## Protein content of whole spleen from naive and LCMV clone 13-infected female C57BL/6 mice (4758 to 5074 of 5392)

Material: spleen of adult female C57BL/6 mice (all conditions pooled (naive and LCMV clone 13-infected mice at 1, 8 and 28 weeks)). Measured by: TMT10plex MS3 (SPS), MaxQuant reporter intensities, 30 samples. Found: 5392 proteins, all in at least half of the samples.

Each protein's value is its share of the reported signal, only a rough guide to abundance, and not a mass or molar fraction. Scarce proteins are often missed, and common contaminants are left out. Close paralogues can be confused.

symbol	accession	name	share (ppm)	detected in
Mfn1	Q811U4	Mitofusin-1	3.9	20/30
Fabp7	P51880	Fatty acid-binding protein, brain	3.9	22/30
Plxna1	P70206	Plexin-A1	3.9	20/30
Med1	Q925J9	Mediator of RNA polymerase II transcription subunit 1	3.8	30/30
Ring1	O35730	E3 ubiquitin-protein ligase RING1	3.8	30/30
Rab19	P35294	Ras-related protein Rab-19	3.8	30/30
Arl5a	Q80ZU0	ADP-ribosylation factor-like protein 5A	3.8	30/30
Tk1	P04184	Thymidine kinase, cytosolic	3.8	30/30
Nos3	P70313	Nitric oxide synthase 3	3.8	30/30
Rbpms	Q9WVB0	RNA-binding protein with multiple splicing	3.8	30/30
Kank3	Q9Z1P7	KN motif and ankyrin repeat domain-containing protein 3	3.8	30/30
Mt2	P02798	Metallothionein-2	3.8	20/30
Timd4	Q6U7R4	T-cell immunoglobulin and mucin domain-containing protein 4	3.8	30/30
Nmt2	O70311	Glycylpeptide N-tetradecanoyltransferase 2	3.8	20/30
Eef2k	O08796	Eukaryotic elongation factor 2 kinase	3.8	30/30
Lonp2	Q9DBN5	Lon protease homolog 2, peroxisomal	3.8	20/30
Eogt	Q8BYW9	EGF domain-specific O-linked N-acetylglucosamine transferase	3.8	30/30
Nbn	Q9R207	Nibrin	3.8	30/30
Actr5	Q80US4	Actin-related protein 5	3.8	30/30
Slc27a4	Q91VE0	Long-chain fatty acid transport protein 4	3.8	20/30
Smad3	Q8BUN5	Mothers against decapentaplegic homolog 3	3.8	20/30
Ikbip	Q9DBZ1	Inhibitor of nuclear factor kappa-B kinase-interacting protein	3.8	20/30
Armcx3	Q8BHS6	Armadillo repeat-containing X-linked protein 3	3.8	30/30
Trmt11	Q9CWH5	tRNA (guanine(10)-N(2))-methyltransferase TRMT11	3.8	20/30
Slc15a4	Q91W98	Solute carrier family 15 member 4	3.8	30/30
Tyw5	A2RSX7	tRNA wybutosine-synthesizing protein 5	3.8	30/30
Dhx57	Q6P5D3	Putative ATP-dependent RNA helicase DHX57	3.8	30/30
Xiap	Q60989	E3 ubiquitin-protein ligase XIAP	3.8	30/30
Tmem19	Q91W52	Transmembrane protein 19	3.8	30/30
Slc25a19	Q9DAM5	Mitochondrial thiamine pyrophosphate carrier	3.8	30/30
Uimc1	Q5U5Q9	BRCA1-A complex subunit RAP80	3.7	30/30
Trip6	Q9Z1Y4	Thyroid receptor-interacting protein 6	3.7	30/30
Aldh1a7	O35945	Aldehyde dehydrogenase, cytosolic 1	3.7	30/30
Sgpp1	Q9JI99	Sphingosine-1-phosphate phosphatase 1	3.7	30/30
Med20	Q9R0X0	Mediator of RNA polymerase II transcription subunit 20	3.7	20/30
Carmil2	Q3V3V9	Capping protein, Arp2/3 and myosin-I linker protein 2	3.7	30/30
Mrpl57	Q9CQF8	Large ribosomal subunit protein mL63	3.7	20/30
Asf1b	Q9DAP7	Histone chaperone ASF1B	3.7	20/30
Tmcc3	Q8R310	Transmembrane and coiled-coil domain protein 3	3.7	30/30
Med14	A2ABV5	Mediator of RNA polymerase II transcription subunit 14	3.7	20/30
Il6st	Q00560	Interleukin-6 receptor subunit beta	3.7	24/30
Med4	Q9CQA5	Mediator of RNA polymerase II transcription subunit 4	3.7	20/30
Zng1	Q8VEH6	Zinc-regulated GTPase metalloprotein activator 1	3.7	30/30
Homer3	Q99JP6	Homer protein homolog 3	3.7	20/30
Hdac3	O88895	Histone deacetylase 3	3.7	30/30
Nras	P08556	GTPase NRas	3.7	20/30
Sra1	Q80VJ2	Steroid receptor RNA activator 1	3.7	30/30
Synpo	Q8CC35	Synaptopodin	3.7	30/30
Ly86	O88188	Lymphocyte antigen 86	3.6	30/30
Mios	Q8VE19	GATOR2 complex protein MIOS	3.6	30/30
Ctu2	Q3U308	Cytoplasmic tRNA 2-thiolation protein 2	3.6	29/30
Gpr89	Q8BS95	Golgi pH regulator	3.6	30/30
Peak1	Q69Z38	Inactive tyrosine-protein kinase PEAK1	3.6	30/30
Txnrd3	Q99MD6	Thioredoxin reductase 3	3.6	30/30
Gas6	Q61592	Growth arrest-specific protein 6	3.6	20/30
Slc38a10	Q5I012	Solute carrier family 38 member 10	3.6	20/30
Klk1	P15947	Kallikrein-1	3.6	19/30
Tspan15	F7BWT7	Tetraspanin-15	3.6	30/30
Sash1	P59808	SAM and SH3 domain-containing protein 1	3.6	23/30
Heatr5a	Q5PRF0	HEAT repeat-containing protein 5A	3.6	20/30
Slc43a3	A2AVZ9	Equilibrative nucleobase transporter 1	3.6	20/30
Trim32	Q8CH72	E3 ubiquitin-protein ligase TRIM32	3.5	30/30
Commd4	Q9CQ02	COMM domain-containing protein 4	3.5	20/30
Ints9	Q8K114	Integrator complex subunit 9	3.5	20/30
Traf1	P39428	TNF receptor-associated factor 1	3.5	20/30
Alg3	Q8K2A8	Dol-P-Man:Man(5)GlcNAc(2)-PP-Dol alpha-1,3-mannosyltransferase	3.5	20/30
Slc25a51	Q5HZI9	Mitochondrial nicotinamide adenine dinucleotide transporter SLC25A51	3.5	20/30
Hfe	P70387	Hereditary hemochromatosis protein homolog	3.5	20/30
Irak3	Q8K4B2	Interleukin-1 receptor-associated kinase 3	3.5	30/30
Mrps18b	Q99N84	Small ribosomal subunit protein mS40	3.5	30/30
Wdfy3	Q6VNB8	WD repeat and FYVE domain-containing protein 3	3.5	20/30
Folh1	O35409	Glutamate carboxypeptidase 2	3.5	20/30
Taf5	Q8C092	Transcription initiation factor TFIID subunit 5	3.5	20/30
Noc4l	Q8BHY2	Nucleolar complex protein 4 homolog	3.5	30/30
Zdhhc20	Q5Y5T1	Palmitoyltransferase ZDHHC20	3.5	30/30
Med23	Q80YQ2	Mediator of RNA polymerase II transcription subunit 23	3.5	30/30
Tab1	Q8CF89	TGF-beta-activated kinase 1 and MAP3K7-binding protein 1	3.5	20/30
Tmem63a	Q91YT8	Mechanosensitive cation channel TMEM63A	3.5	30/30
Ripk2	P58801	Receptor-interacting serine/threonine-protein kinase 2	3.5	20/30
Use1	Q9CQ56	Vesicle transport protein USE1	3.5	30/30
Kansl3	A2RSY1	KAT8 regulatory NSL complex subunit 3	3.5	27/30
Inpp4a	Q9EPW0	Inositol polyphosphate-4-phosphatase type I A	3.5	30/30
Map3k3	Q61084	Mitogen-activated protein kinase kinase kinase 3	3.5	20/30
Rpp25l	Q99JH1	Ribonuclease P protein subunit p25-like protein	3.5	20/30
Rrad	O88667	GTP-binding protein RAD	3.4	20/30
Tox4/Tox3	Q8BU11	TOX high mobility group box family member 4	3.4	30/30
Pithd1	Q8BWR2	PITH domain-containing protein 1	3.4	20/30
Akap10	O88845	A-kinase anchor protein 10, mitochondrial	3.4	20/30
Agpat4	Q8K4X7	1-acyl-sn-glycerol-3-phosphate acyltransferase delta	3.4	20/30
Entpd2	O55026	Ectonucleoside triphosphate diphosphohydrolase 2	3.4	30/30
Blnk	Q9QUN3	B-cell linker protein	3.4	30/30
Abcb6	Q9DC29	ATP-binding cassette sub-family B member 6	3.4	30/30
Atp1a3	Q6PIC6	Sodium/potassium-transporting ATPase subunit alpha-3	3.4	20/30
Cap2	Q9CYT6	Adenylyl cyclase-associated protein 2	3.4	20/30
Kdm6a	O70546	Lysine-specific demethylase 6A	3.4	20/30
Chmp7	Q8R1T1	Charged multivesicular body protein 7	3.4	20/30
Ypel5	P62700	Protein yippee-like 5	3.4	29/30
Prkdc	P97313	DNA-dependent protein kinase catalytic subunit	3.4	20/30
Mapk7	Q9WVS8	Mitogen-activated protein kinase 7	3.4	20/30
Ccdc137	Q8R0K4	Coiled-coil domain-containing protein 137	3.4	20/30
Ncdn	Q9Z0E0	Neurochondrin	3.4	20/30
Bacc1	Q9DCT6	BPTF-associated chromatin complex component 1	3.4	20/30
Cdc27	A2A6Q5	Cell division cycle protein 27 homolog	3.4	29/30
Camk4	P08414	Calcium/calmodulin-dependent protein kinase type IV	3.4	20/30
Thtpa	Q8JZL3	Thiamine-triphosphatase	3.4	30/30
Zhx2	Q8C0C0	Zinc fingers and homeoboxes protein 2	3.4	20/30
Mau2	Q9D2X5	MAU2 chromatid cohesion factor homolog	3.4	20/30
Xpo6	Q924Z6	Exportin-6	3.3	30/30
Tgfbrap1	Q3UR70	Transforming growth factor-beta receptor-associated protein 1	3.3	21/30
Elovl1	Q9JLJ5	Very long chain fatty acid elongase 1	3.3	20/30
Impa2	Q91UZ5	Inositol monophosphatase 2	3.3	30/30
Ranbp10	Q6VN19	Ran-binding protein 10	3.3	20/30
Wdr41	Q3UDP0	WD repeat-containing protein 41	3.3	30/30
Q80X32	Q80X32	UPF0461 protein C5orf24 homolog	3.3	20/30
Sharpin	Q91WA6	Sharpin	3.3	20/30
Derl3	Q9D8K3	Derlin-3	3.3	30/30
Chdh	Q8BJ64	Choline dehydrogenase, mitochondrial	3.3	20/30
Fahd2a	Q3TC72	Oxaloacetate tautomerase Fahd2a, mitochondrial	3.3	30/30
Q8K039	Q8K039	Uncharacterized protein KIAA1143 homolog	3.3	20/30
Acbd5	Q5XG73	Acyl-CoA-binding domain-containing protein 5	3.3	20/30
Phf11	A6H5X4	PHD finger protein 11	3.3	20/30
Tcf25	Q8R3L2	Ribosome quality control complex subunit TCF25	3.3	30/30
Napsa	O09043	Napsin-A	3.3	20/30
Borcs5	Q9D920	BLOC-1-related complex subunit 5	3.3	30/30
Sardh	Q99LB7	Sarcosine dehydrogenase, mitochondrial	3.3	20/30
Cnot8	Q9D8X5	CCR4-NOT transcription complex subunit 8	3.3	30/30
Nkap	Q9D0F4	NF-kappa-B-activating protein	3.3	20/30
Wls	Q6DID7	Protein wntless homolog	3.3	20/30
Fgl2	P12804	Fibroleukin	3.3	20/30
Smad2	Q62432	Mothers against decapentaplegic homolog 2	3.2	30/30
Nr2c2	P49117	Nuclear receptor subfamily 2 group C member 2	3.2	30/30
Orc5	Q9WUV0	Origin recognition complex subunit 5	3.2	20/30
Map3k4	O08648	Mitogen-activated protein kinase kinase kinase 4	3.2	30/30
Marchf5	Q3KNM2	E3 ubiquitin-protein ligase MARCHF5	3.2	20/30
Pfkfb4/Pfkfb2	Q6DTY7	6-phosphofructo-2-kinase/fructose-2,6-bisphosphatase 4	3.2	20/30
Gadd45gip1	Q9CR59	Large ribosomal subunit protein mL64	3.2	20/30
Sil1	Q9EPK6	Nucleotide exchange factor SIL1	3.2	20/30
Pinx1	Q9CZX5	PIN2/TERF1-interacting telomerase inhibitor 1	3.2	30/30
Sort1	Q6PHU5	Sortilin	3.2	30/30
Tomm40l	Q9CZR3	Mitochondrial import receptor subunit TOM40B	3.2	20/30
Fsaf1	Q8CIL4	40S small subunit processome assembly factor 1	3.2	30/30
Elmod2	Q8BGF6	ELMO domain-containing protein 2	3.2	30/30
Maf1	Q9D0U6	Repressor of RNA polymerase III transcription MAF1 homolog	3.2	30/30
B4galt1	P15535	Beta-1,4-galactosyltransferase 1	3.2	30/30
Clcn7	O70496	H(+)/Cl(-) exchange transporter 7	3.2	20/30
Fndc3b	Q6NWW9	Fibronectin type III domain-containing protein 3B	3.2	30/30
Epg5	Q80TA9	Ectopic P granules protein 5 homolog	3.2	20/30
Ormdl2/Ormdl3/Ormdl1	Q9CQZ0	ORM1-like protein 2	3.2	20/30
Vars2	Q3U2A8	Valine--tRNA ligase, mitochondrial	3.1	20/30
Ap4e1	Q80V94	AP-4 complex subunit epsilon-1	3.1	20/30
Gatb	Q99JT1	Glutamyl-tRNA(Gln) amidotransferase subunit B, mitochondrial	3.1	30/30
Cnot6l	Q8VEG6	CCR4-NOT transcription complex subunit 6-like	3.1	20/30
Naprt	Q8CC86	Nicotinate phosphoribosyltransferase	3.1	30/30
Rhob	P62746	Rho-related GTP-binding protein RhoB	3.1	20/30
Afg3l1	Q920A7	Mitochondrial inner membrane m-AAA protease component AFG3L1	3.1	20/30
Kmt2a	P55200	Histone-lysine N-methyltransferase 2A	3.1	30/30
Slc35b2	Q91ZN5	Adenosine 3'-phospho 5'-phosphosulfate transporter 1	3.1	30/30
Smpdl3a	P70158	Cyclic GMP-AMP phosphodiesterase SMPDL3A	3.1	20/30
Dpep1	P31428	Dipeptidase 1	3.1	30/30
Serpina10	Q8R121	Protein Z-dependent protease inhibitor	3.1	20/30
Braf	P28028	Serine/threonine-protein kinase B-raf	3.1	20/30
Fry	E9Q8I9	Protein furry homolog	3.1	20/30
Cask	O70589	Peripheral plasma membrane protein CASK	3.1	30/30
Gnb4	P29387	Guanine nucleotide-binding protein subunit beta-4	3.1	29/30
Gtf2h4	O70422	General transcription factor IIH subunit 4	3.1	30/30
Bcs1l	Q9CZP5	Mitochondrial chaperone BCS1	3.1	30/30
Copz2	Q9JHH9	Coatomer subunit zeta-2	3.1	20/30
Sumf2	Q8BPG6	Inactive C-alpha-formylglycine-generating enzyme 2	3.1	30/30
Kifbp	Q6ZPU9	KIF-binding protein	3.1	30/30
Cfp	P11680	Properdin	3.1	20/30
Ankmy2	Q3TPE9	Ankyrin repeat and MYND domain-containing protein 2	3.1	20/30
Tpmt	O55060	Thiopurine S-methyltransferase	3.1	20/30
Rab28	Q99KL7	Ras-related protein Rab-28	3.1	30/30
Ubl3	Q9Z2M6	Ubiquitin-like protein 3	3.1	20/30
Otud6b	Q8K2H2	Deubiquitinase OTUD6B	3	20/30
Hps6	Q8BLY7	BLOC-2 complex member HPS6	3	30/30
Clec3b	P43025	Tetranectin	3	20/30
Tsc22d3/Tsc22d1/Tsc22d4	Q9Z2S7	TSC22 domain family protein 3	3	20/30
Snap47	Q8R570	Synaptosomal-associated protein 47	3	28/30
Ppm1h	Q3UYC0	Protein phosphatase 1H	3	30/30
Ift22	Q9DAI2	Intraflagellar transport protein 22 homolog	3	20/30
Zyg11b	Q3UFS0	Protein zyg-11 homolog B	3	30/30
Cenpc	P49452	Centromere protein C	3	20/30
Brd7	O88665	Bromodomain-containing protein 7	3	30/30
C8b	Q8BH35	Complement component C8 beta chain	3	20/30
Chchd6	Q91VN4	MICOS complex subunit Mic25	3	20/30
Bsdc1	Q80Y55	BSD domain-containing protein 1	3	20/30
Arhgap5	P97393	Rho GTPase-activating protein 5	3	30/30
Wdr13	Q91V09	WD repeat-containing protein 13	3	30/30
Rsl24d1	Q99L28	Probable ribosome biogenesis protein RLP24	3	30/30
Hikeshi	Q9DD02	Protein Hikeshi	3	20/30
Trabd	Q99JY4	TraB domain-containing protein	3	30/30
Il2rg	P34902	Cytokine receptor common subunit gamma	3	30/30
Clec12a	Q504P2	C-type lectin domain family 12 member A	3	30/30
Mrpl50	Q8VDT9	Large ribosomal subunit protein mL50	3	20/30
Parp2	O88554	Poly [ADP-ribose] polymerase 2	3	20/30
Pptc7	Q6NVE9	Protein phosphatase PTC7 homolog	3	20/30
Clec6a	Q9JKF4	C-type lectin domain family 6 member A	3	29/30
Ank2	Q8C8R3	Ankyrin-2	3	20/30
P2rx7	Q9Z1M0	P2X purinoceptor 7	3	20/30
Heatr6	Q6P1G0	HEAT repeat-containing protein 6	3	30/30
Sfxn2	Q925N2	Sideroflexin-2	3	30/30
Vps72	Q62481	Vacuolar protein sorting-associated protein 72 homolog	2.9	30/30
Txnip	Q8BG60	Thioredoxin-interacting protein	2.9	30/30
Mettl13	Q91YR5	eEF1A lysine and N-terminal methyltransferase	2.9	20/30
Derl1	Q99J56	Derlin-1	2.9	30/30
Carmil1	Q6EDY6	F-actin-uncapping protein LRRC16A	2.9	20/30
Rasal1	Q9Z268	RasGAP-activating-like protein 1	2.9	20/30
Focad	A2AKG8	Focadhesin	2.9	30/30
Fzd1	O70421	Frizzled-1	2.9	20/30
Trappc10	Q3TLI0	Trafficking protein particle complex subunit 10	2.9	30/30
Edem3	Q2HXL6	ER degradation-enhancing alpha-mannosidase-like protein 3	2.9	30/30
Usf1	Q61069	Upstream stimulatory factor 1	2.9	20/30
Med27	Q9DB40	Mediator of RNA polymerase II transcription subunit 27	2.9	30/30
Lyst	P97412	Lysosomal-trafficking regulator	2.9	20/30
Dars2	Q8BIP0	Aspartate--tRNA ligase, mitochondrial	2.9	26/30
Pex11b	Q9Z210	Peroxisomal membrane protein 11B	2.9	30/30
Rbm47	Q91WT8	RNA-binding protein 47	2.9	20/30
Sdf2	Q9DCT5	Stromal cell-derived factor 2	2.9	30/30
Alkbh3	Q8K1E6	Alpha-ketoglutarate-dependent dioxygenase alkB homolog 3	2.9	30/30
Ccdc127	Q3TC33	Coiled-coil domain-containing protein 127	2.9	20/30
Taf2	Q8C176	Transcription initiation factor TFIID subunit 2	2.8	30/30
Ciao2a	Q9DCL2	Cytosolic iron-sulfur assembly component 2A	2.8	30/30
Rpp38	Q80UU2	Ribonuclease P protein subunit p38	2.8	29/30
Q8BGC1	Q8BGC1	UPF0489 protein C5orf22 homolog	2.8	20/30
Pkig	O70139	cAMP-dependent protein kinase inhibitor gamma	2.8	28/30
Mindy2	Q6PDI6	Ubiquitin carboxyl-terminal hydrolase MINDY-2	2.8	30/30
Pctp	P53808	Phosphatidylcholine transfer protein	2.8	30/30
Sema4a	Q62178	Semaphorin-4A	2.8	30/30
Avl9	Q80U56	Late secretory pathway protein AVL9 homolog	2.8	29/30
Gpatch1	Q9DBM1	G patch domain-containing protein 1	2.8	20/30
Tpst2	O88856	Protein-tyrosine sulfotransferase 2	2.8	30/30
Cfap36	Q8C6E0	Cilia- and flagella-associated protein 36	2.8	20/30
Khnyn	Q80U38	Protein KHNYN	2.8	30/30
Acsf3	Q3URE1	Malonate--CoA ligase ACSF3, mitochondrial	2.8	20/30
Mlst8	Q9DCJ1	Target of rapamycin complex subunit LST8	2.8	30/30
Slx9	P58468	Ribosome biogenesis protein SLX9 homolog	2.8	20/30
Hdac10	Q6P3E7	Polyamine deacetylase HDAC10	2.8	20/30
Tmf1	B9EKI3	TATA element modulatory factor	2.8	20/30
Trmu	Q9DAT5	Mitochondrial tRNA-specific 2-thiouridylase 1	2.8	20/30
Dhx34	Q9DBV3	Probable ATP-dependent RNA helicase DHX34	2.8	30/30
Chek2	Q9Z265	Serine/threonine-protein kinase Chk2	2.8	20/30
Dnajc21	E9Q8D0	DnaJ homolog subfamily C member 21	2.8	30/30
Pcm1	Q9R0L6	Pericentriolar material 1 protein	2.8	20/30
Gpc1	Q9QZF2	Glypican-1	2.8	30/30
Aven	Q9D9K3	Cell death regulator Aven	2.8	20/30
Cd300lg	Q1ERP8	CMRF35-like molecule 9	2.8	30/30
Trmt1	Q3TX08	tRNA (guanine(26)-N(2))-dimethyltransferase	2.7	20/30
Suv39h1	O54864	Histone-lysine N-methyltransferase SUV39H1	2.7	29/30
Creld1	Q91XD7	Protein disulfide isomerase Creld1	2.7	30/30
Tbpl1	P62340	TATA box-binding protein-like 1	2.7	20/30
Epn2	Q8CHU3	Epsin-2	2.7	30/30
Pcmtd1	P59913	Protein-L-isoaspartate O-methyltransferase domain-containing protein 1	2.7	30/30
Chi3l1	Q61362	Chitinase-3-like protein 1	2.7	20/30
Tyms	P07607	Thymidylate synthase	2.7	25/30
Slc44a1	Q6X893	Choline transporter-like protein 1	2.7	30/30
Maz	P56671	Myc-associated zinc finger protein	2.7	20/30
Pcyox1l	Q8C7K6	Prenylcysteine oxidase 1-like	2.7	20/30
Ptdss2	Q9Z1X2	Phosphatidylserine synthase 2	2.7	30/30
Senp1	P59110	Sentrin-specific protease 1	2.7	30/30
Dab2	P98078	Disabled homolog 2	2.7	20/30
Dis3l	Q8C0S1	DIS3-like exonuclease 1	2.6	29/30
Rab11fip5	Q8R361	Rab11 family-interacting protein 5	2.6	20/30
Pdcl	Q9DBX2	Phosducin-like protein	2.6	30/30
Riok2	Q9CQS5	Serine/threonine-protein kinase RIO2	2.6	30/30
Rasa2	P58069	Ras GTPase-activating protein 2	2.6	30/30
Spg11	Q3UHA3	Spatacsin	2.6	20/30
Pih1d1	Q9CQJ2	PIH1 domain-containing protein 1	2.6	30/30
Snta1	Q61234	Alpha-1-syntrophin	2.6	20/30
Sphk2	Q9JIA7	Sphingosine kinase 2	2.6	30/30
Fbxo38	Q8BMI0	F-box only protein 38	2.6	30/30
Surf1	P09925	Surfeit locus protein 1	2.5	20/30
Ttc39b	Q8BYY4	Tetratricopeptide repeat protein 39B	2.5	30/30
Mocs1	Q5RKZ7	Molybdenum cofactor biosynthesis protein 1	2.5	20/30
Tmem185b/Tmem185a	Q8R3R5	Transmembrane protein 185B	2.5	20/30
Atl2	Q6PA06	Atlastin-2	2.5	20/30
Ppp4r3b	Q922R5	Serine/threonine-protein phosphatase 4 regulatory subunit 3B	2.5	20/30
Aida	Q8C4Q6	Axin interactor, dorsalization-associated protein	2.5	30/30
Xpc	P51612	DNA repair protein complementing XP-C cells homolog	2.5	20/30
C1qc	Q02105	Complement C1q subcomponent subunit C	2.5	30/30
P01674	P01674	Ig kappa chain V-III region PC 2154	2.5	20/30
Tprkb	Q8QZZ7	EKC/KEOPS complex subunit Tprkb	2.5	20/30
Zmym2	Q9CU65	Zinc finger MYM-type protein 2	2.5	20/30
Kif13a	Q9EQW7	Kinesin-like protein KIF13A	2.5	20/30
Hras	Q61411	GTPase HRas	2.5	20/30
Slc30a1	Q60738	Proton-coupled zinc antiporter SLC30A1	2.5	20/30
Gtpbp3	Q923K4	5-taurinomethyluridine-[tRNA] synthase subunit GTPB3, mitochondrial	2.5	30/30
Bloc1s3	Q5U5M8	Biogenesis of lysosome-related organelles complex 1 subunit 3	2.5	19/30
Cadm1	Q8R5M8	Cell adhesion molecule 1	2.4	30/30
Efnb1	P52795	Ephrin-B1	2.4	30/30
Arhgap6	O54834	Rho GTPase-activating protein 6	2.4	30/30
Exoc6b	A6H5Z3	Exocyst complex component 6B	2.4	30/30
Eif2ak4	Q9QZ05	eIF-2-alpha kinase GCN2	2.4	20/30
Plekhm2	Q80TQ5	Pleckstrin homology domain-containing family M member 2	2.4	20/30
Mrpl55	Q9CZ83	Large ribosomal subunit protein mL55	2.4	20/30
Atf7ip	Q7TT18	Activating transcription factor 7-interacting protein 1	2.4	17/30
Cemip2	Q5FWI3	Cell surface hyaluronidase	2.4	20/30
Coq3	Q8BMS4	Ubiquinone biosynthesis O-methyltransferase, mitochondrial	2.4	30/30
Adissp	Q9D1K7	Adipose-secreted signaling protein	2.4	30/30
Pex3	Q9QXY9	Peroxisomal biogenesis factor 3	2.4	20/30
Cgnl1	Q6AW69	Cingulin-like protein 1	2.4	20/30
Plxnd1	Q3UH93	Plexin-D1	2.4	20/30
Sgce	O70258	Epsilon-sarcoglycan	2.3	20/30
Gp9	O88186	Platelet glycoprotein IX	2.3	20/30
Zfp91	Q62511	E3 ubiquitin-protein ligase ZFP91	2.3	20/30
Snx33	Q4VAA7	Sorting nexin-33	2.3	20/30
Tspan13	Q9D8C2	Tetraspanin-13	2.3	29/30
Tgfbr2	Q62312	TGF-beta receptor type-2	2.3	20/30
Mpig6b	D7PDD4	Megakaryocyte and platelet inhibitory receptor G6b	2.3	20/30
Trio	Q0KL02	Triple functional domain protein	2.3	20/30
Pla2g7	Q60963	Platelet-activating factor acetylhydrolase	2.3	30/30
Tmed6	Q9CQG0	Transmembrane emp24 domain-containing protein 6	2.3	20/30
Ap3m2	Q8R2R9	AP-3 complex subunit mu-2	2.3	30/30
Srr	Q9QZX7	Serine racemase	2.3	20/30
Pars2	Q8CFI5	Probable proline--tRNA ligase, mitochondrial	2.3	20/30
Grsf1	Q8C5Q4	G-rich sequence factor 1	2.3	30/30
Jak3	Q62137	Tyrosine-protein kinase JAK3	2.3	20/30